# SSL1 (General transcription and DNA repair factor IIH subunit SSL1), Saccharomyces cerevisiae

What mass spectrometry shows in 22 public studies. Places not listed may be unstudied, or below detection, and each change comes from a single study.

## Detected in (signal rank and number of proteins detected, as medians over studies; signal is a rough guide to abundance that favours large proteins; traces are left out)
* cultured cells: #2400 of 4100 (17 studies, middle half 2100 to 2500)

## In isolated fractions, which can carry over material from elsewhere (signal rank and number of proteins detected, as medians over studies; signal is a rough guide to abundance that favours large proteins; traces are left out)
* cultured cells, chromatin: #660 of 4300 (2 studies, 620 to 700)

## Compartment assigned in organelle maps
* nucleus: yeast cells

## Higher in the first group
* Saccharomyces cerevisiae chemostat cultures at dilution rate 0.2 per hour | nitrogen limitation (C/N 50) vs carbon limitation | 1.3× (n=2)

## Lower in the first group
* chromatin fraction of alpha-factor G1-arrested Saccharomyces cerevisiae cells | Zeocin vs untreated, in wild-type cells | 2× (n=3)

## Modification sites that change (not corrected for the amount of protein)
* S7 phosphorylation (Q04673): Saccharomyces cerevisiae cells grown in SD medium | 8 days of starvation vs exponential growth, both untreated | 2.6× lower (n=3)
* S7 phosphorylation (Q04673): Saccharomyces cerevisiae cells grown in SD medium | heat shock vs exponential growth, both untreated | 3.8× higher (n=3)
* S7 phosphorylation (Q04673): Saccharomyces cerevisiae BY4741 cells | starvation vs exponential growth | 6.3× lower (n=2)
* S9 phosphorylation (Q04673): Saccharomyces cerevisiae cells grown in SD medium | heat shock vs exponential growth, both untreated | 6.8× higher (n=3)
* S9 phosphorylation (Q04673): Saccharomyces cerevisiae BY4741 cells | starvation vs exponential growth | 2.6× lower (n=2)